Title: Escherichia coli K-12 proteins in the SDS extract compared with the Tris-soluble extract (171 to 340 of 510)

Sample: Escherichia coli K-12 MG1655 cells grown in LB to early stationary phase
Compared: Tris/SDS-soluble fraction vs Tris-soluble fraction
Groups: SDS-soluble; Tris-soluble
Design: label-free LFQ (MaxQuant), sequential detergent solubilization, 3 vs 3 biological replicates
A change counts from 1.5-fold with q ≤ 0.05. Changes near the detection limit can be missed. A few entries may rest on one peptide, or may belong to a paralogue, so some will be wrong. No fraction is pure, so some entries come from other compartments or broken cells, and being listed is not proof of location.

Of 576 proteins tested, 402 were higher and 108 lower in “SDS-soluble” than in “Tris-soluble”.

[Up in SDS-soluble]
oppD – Oligopeptide transport ATP-binding protein OppD [5.4-fold, 3/3 agree]
yqjD – Uncharacterized protein YqjD [5.3-fold, 3/3 agree]
tdcB – L-threonine dehydratase catabolic TdcB [5.3-fold, 3/3 agree]
pepA – Cytosol aminopeptidase [5-fold, 3/3 agree]
rhlB – ATP-dependent RNA helicase RhlB [4.9-fold, 3/3 agree]
slt – Soluble lytic murein transglycosylase [4.8-fold, 3/3 agree]
tyrR – HTH-type transcriptional regulatory protein TyrR [4.2-fold, 3/3 agree]
rplD – Large ribosomal subunit protein uL4 [4.1-fold, 3/3 agree]
accA – Acetyl-coenzyme A carboxylase carboxyl transferase subunit alpha [4.1-fold, 3/3 agree]
hldE – Bifunctional protein HldE [4-fold, 3/3 agree]
rpsC – Small ribosomal subunit protein uS3 [4-fold, 3/3 agree]
rpsB – Small ribosomal subunit protein uS2 [3.9-fold, 3/3 agree]
alaA – Glutamate-pyruvate aminotransferase AlaA [3.8-fold, 3/3 agree]
minD – Septum site-determining protein MinD [3.7-fold, 3/3 agree]
rpsJ – Small ribosomal subunit protein uS10 [3.7-fold, 3/3 agree]
prc – Tail-specific protease [3.6-fold, 3/3 agree]
hypE – Carbamoyl dehydratase HypE [3.5-fold, 3/3 agree]
accD – Acetyl-coenzyme A carboxylase carboxyl transferase subunit beta [3.3-fold, 3/3 agree]
ftsZ – Cell division protein FtsZ [3.2-fold, 3/3 agree]
rplM – Large ribosomal subunit protein uL13 [3.2-fold, 3/3 agree]
rplT – Large ribosomal subunit protein bL20 [3-fold, 3/3 agree]
degQ – Periplasmic pH-dependent serine endoprotease DegQ [3-fold, 3/3 agree]
dxs – 1-deoxy-D-xylulose-5-phosphate synthase [2.9-fold, 3/3 agree]
frdA – Fumarate reductase flavoprotein subunit [2.9-fold, 3/3 agree]
frdB – Fumarate reductase iron-sulfur subunit [2.8-fold, 3/3 agree]
bfr – Bacterioferritin [2.6-fold, 2/2 agree]
glyQ – Glycine--tRNA ligase alpha subunit [2.6-fold, 3/3 agree]
rpmA – Large ribosomal subunit protein bL27 [2.5-fold, 3/3 agree]
clpX – ATP-dependent Clp protease ATP-binding subunit ClpX [2.4-fold, 3/3 agree]
ydgH – Protein YdgH [2.3-fold, 3/3 agree]
uvrY – Response regulator UvrY [2.3-fold, 3/3 agree]
skp – Chaperone protein Skp [2.2-fold, 3/3 agree]
nagC – DNA-binding transcriptional dual regulator NagC [2.2-fold, 3/3 agree]
clpA – ATP-dependent Clp protease ATP-binding subunit ClpA [2.2-fold, 3/3 agree]
cfa – Cyclopropane-fatty-acyl-phospholipid synthase [2.1-fold, 3/3 agree]
rpsK – Small ribosomal subunit protein uS11 [2-fold, 3/3 agree]
nlpD – Murein hydrolase activator NlpD [2-fold, 3/3 agree]
rcsB – Transcriptional regulatory protein RcsB [2-fold, 3/3 agree]
hyaA – Hydrogenase-1 small chain [1.9-fold, 2/2 agree]
gyrB – DNA gyrase subunit B [1.8-fold, 3/3 agree]
rpoD – RNA polymerase sigma factor RpoD [1.8-fold, 3/3 agree]
deaD – ATP-dependent RNA helicase DeaD [1.7-fold, 3/3 agree]
uspF – Universal stress protein F [1.7-fold, 3/3 agree]
ftsY – Signal recognition particle receptor FtsY [1.7-fold, 3/3 agree]
ydhQ – Protein YdhQ [1.7-fold, 3/3 agree]
parC – DNA topoisomerase 4 subunit A [1.7-fold, 3/3 agree]
dadA – D-amino acid dehydrogenase [1.7-fold, 3/3 agree]
selD – Selenide, water dikinase [1.7-fold, 3/3 agree]
pnp – Polyribonucleotide nucleotidyltransferase [1.6-fold, 3/3 agree]
rpsL – Small ribosomal subunit protein uS12 [1.5-fold, 3/3 agree]
pcnB – Poly(A) polymerase I [1.5-fold, 3/3 agree]

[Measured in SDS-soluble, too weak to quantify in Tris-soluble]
mlaD – Intermembrane phospholipid transport system binding protein MlaD [3/3 replicates]
bamB – Outer membrane protein assembly factor BamB [3/3 replicates]
yhiI – Uncharacterized protein YhiI [3/3 replicates]
nuoA – NADH-quinone oxidoreductase subunit A [3/3 replicates]
zntA – Zinc/cadmium/lead-transporting P-type ATPase [3/3 replicates]
waaA – 3-deoxy-D-manno-octulosonic acid transferase [3/3 replicates]
ompX – Outer membrane protein X [3/3 replicates]
metQ – D-methionine-binding lipoprotein MetQ [3/3 replicates]
yiaF – Uncharacterized protein YiaF [3/3 replicates]
nupC – Nucleoside permease NupC [3/3 replicates]
wzzE – ECA polysaccharide chain length modulation protein [3/3 replicates]
rcsF – Outer membrane lipoprotein RcsF [3/3 replicates]
flu – Antigen 43 [3/3 replicates]
fiu – Catecholate siderophore receptor Fiu [3/3 replicates]
tsx – Nucleoside-specific channel-forming protein Tsx [3/3 replicates]
yajG – Uncharacterized lipoprotein YajG [3/3 replicates]
mltA – Membrane-bound lytic murein transglycosylase A [3/3 replicates]
fadE – Acyl-coenzyme A dehydrogenase [3/3 replicates]
fruA – PTS system fructose-specific EIIB'BC component [3/3 replicates]
aas – Bifunctional protein Aas [3/3 replicates]
ybhG – UPF0194 membrane protein YbhG [3/3 replicates]
mgtA – Magnesium-transporting ATPase, P-type 1 [3/3 replicates]
ftsI – Peptidoglycan D,D-transpeptidase FtsI [3/3 replicates]
yedE – Probable transporter YedE [3/3 replicates]
ygiM – Uncharacterized protein YgiM [3/3 replicates]
fepA – Ferrienterobactin receptor [3/3 replicates]
mscK – Mechanosensitive channel MscK [3/3 replicates]
yiaD – Probable lipoprotein YiaD [3/3 replicates]
corA – Magnesium transport protein CorA [3/3 replicates]
gntT – High-affinity gluconate transporter [3/3 replicates]
rcsD – Phosphotransferase RcsD [3/3 replicates]
pqiB – Intermembrane transport protein PqiB [3/3 replicates]
yqjK – Uncharacterized protein YqjK [3/3 replicates]
tamB – Translocation and assembly module subunit TamB [3/3 replicates]
letB – Lipophilic envelope-spanning tunnel protein B [3/3 replicates]
blc – Outer membrane lipoprotein Blc [3/3 replicates]
hemG – Protoporphyrinogen IX dehydrogenase [quinone] [3/3 replicates]
yadG – Uncharacterized ABC transporter ATP-binding protein YadG [3/3 replicates]
djlA – Co-chaperone protein DjlA [3/3 replicates]
dctA – Aerobic C4-dicarboxylate transport protein [3/3 replicates]
lolB – Outer-membrane lipoprotein LolB [3/3 replicates]
secF – Protein translocase subunit SecF [3/3 replicates]
nuoH – NADH-quinone oxidoreductase subunit H [3/3 replicates]
mipA – MltA-interacting protein [3/3 replicates]
manZ – PTS system mannose-specific EIID component [3/3 replicates]
tdcC – Threonine/serine transporter TdcC [3/3 replicates]
hybO – Hydrogenase-2 small chain [3/3 replicates]
yaiW – Uncharacterized protein YaiW [3/3 replicates]
ibpA – Small heat shock protein IbpA [3/3 replicates]
cpxA – Sensor histidine kinase CpxA [3/3 replicates]
atpC – ATP synthase epsilon chain [3/3 replicates]
exbB – Biopolymer transport protein ExbB [3/3 replicates]
potA – Spermidine/putrescine import ATP-binding protein PotA [3/3 replicates]
mrdA – Peptidoglycan D,D-transpeptidase MrdA [3/3 replicates]
cirA – Colicin I receptor [3/3 replicates]
macA – Macrolide export protein MacA [3/3 replicates]
lapA – Lipopolysaccharide assembly protein A [3/3 replicates]
nhaB – Na(+)/H(+) antiporter NhaB [3/3 replicates]
mscL – Large-conductance mechanosensitive channel [3/3 replicates]
yfdI – Uncharacterized protein YfdI [3/3 replicates]
lamB – Maltoporin [3/3 replicates]
ygeR – Uncharacterized lipoprotein YgeR [3/3 replicates]
lnt – Apolipoprotein N-acyltransferase [3/3 replicates]
fdoG – Formate dehydrogenase-O major subunit [3/3 replicates]
ftsX – Cell division protein FtsX [3/3 replicates]
ftsE – Cell division ATP-binding protein FtsE [3/3 replicates]
sdaC – Serine transporter SdaC [3/3 replicates]

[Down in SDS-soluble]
tdcF – Putative reactive intermediate deaminase TdcF [3.7-fold, 3/3 agree]
groEL – Chaperonin GroEL [3.7-fold, 3/3 agree]
rpsR – Small ribosomal subunit protein bS18 [3.6-fold, 3/3 agree]
rpsH – Small ribosomal subunit protein uS8 [3.5-fold, 3/3 agree]
ansB – L-asparaginase 2 [3.5-fold, 3/3 agree]
rpsA – Small ribosomal subunit protein bS1 [3.4-fold, 3/3 agree]
sthA – Soluble pyridine nucleotide transhydrogenase [3.2-fold, 3/3 agree]
gatA – PTS system galactitol-specific EIIA component [3.2-fold, 3/3 agree]
uspG – Universal stress protein UP12 [3.2-fold, 3/3 agree]
rpoC – DNA-directed RNA polymerase subunit beta' [3.2-fold, 3/3 agree]
suhB – Nus factor SuhB [3.1-fold, 2/2 agree]
rpmE – Large ribosomal subunit protein bL31 [3-fold, 3/3 agree]
ybeZ – PhoH-like protein [3-fold, 3/3 agree]
rpoB – DNA-directed RNA polymerase subunit beta [2.9-fold, 3/3 agree]
rplS – Large ribosomal subunit protein bL19 [2.9-fold, 3/3 agree]
rplF – Large ribosomal subunit protein uL6 [2.9-fold, 3/3 agree]
speA – Biosynthetic arginine decarboxylase [2.7-fold, 3/3 agree]
cadA – Inducible lysine decarboxylase [2.7-fold, 2/2 agree]
rpsE – Small ribosomal subunit protein uS5 [2.7-fold, 3/3 agree]
infB – Translation initiation factor IF-2 [2.7-fold, 3/3 agree]
infC – Translation initiation factor IF-3 [2.7-fold, 3/3 agree]
aceE – Pyruvate dehydrogenase E1 component [2.6-fold, 3/3 agree]
gapA – Glyceraldehyde-3-phosphate dehydrogenase A [2.5-fold, 3/3 agree]
ycaC – Probable hydrolase YcaC [2.5-fold, 2/2 agree]
ynhG – Probable L,D-transpeptidase YnhG [2.4-fold, 2/2 agree]
rpoA – DNA-directed RNA polymerase subunit alpha [2.4-fold, 3/3 agree]
galF – UTP--glucose-1-phosphate uridylyltransferase [2.4-fold, 3/3 agree]
moaB – Molybdenum cofactor biosynthesis protein B [2.4-fold, 3/3 agree]
mdoG – Glucans biosynthesis protein G [2.3-fold, 3/3 agree]
rpsP – Small ribosomal subunit protein bS16 [2.3-fold, 3/3 agree]
rplV – Large ribosomal subunit protein uL22 [2.2-fold, 3/3 agree]
tufA/tufB – Elongation factor Tu 1 [2.2-fold, 3/3 agree]
crp – DNA-binding transcriptional dual regulator CRP [2.2-fold, 3/3 agree]
glmM – Phosphoglucosamine mutase [2.2-fold, 3/3 agree]
hypB – Hydrogenase maturation factor HypB [2.1-fold, 2/2 agree]
crl – Sigma factor-binding protein Crl [2.1-fold, 3/3 agree]
rpsF – Small ribosomal subunit protein bS6 [2-fold, 3/3 agree]
glpB – Anaerobic glycerol-3-phosphate dehydrogenase subunit B [2-fold, 3/3 agree]
malQ – 4-alpha-glucanotransferase [1.9-fold, 2/2 agree]
yheS – Probable ATP-binding protein YheS [1.8-fold, 2/2 agree]
rpmD – Large ribosomal subunit protein uL30 [1.8-fold, 3/3 agree]
rpsS – Small ribosomal subunit protein uS19 [1.7-fold, 3/3 agree]
patD – Gamma-aminobutyraldehyde dehydrogenase [1.7-fold, 2/2 agree]
alaS – Alanine--tRNA ligase [1.7-fold, 3/3 agree]
lipA – Lipoyl synthase [1.7-fold, 3/3 agree]
rpsG – Small ribosomal subunit protein uS7 [1.6-fold, 3/3 agree]
glyS – Glycine--tRNA ligase beta subunit [1.6-fold, 3/3 agree]
ompR – DNA-binding dual transcriptional regulator OmpR [1.6-fold, 3/3 agree]
rpsM – Small ribosomal subunit protein uS13 [1.6-fold, 3/3 agree]
gatD – Galactitol 1-phosphate 5-dehydrogenase [1.6-fold, 3/3 agree]
rbfA – 30S ribosome-binding factor [1.5-fold, 3/3 agree]
pmbA – Metalloprotease PmbA [1.5-fold, 3/3 agree]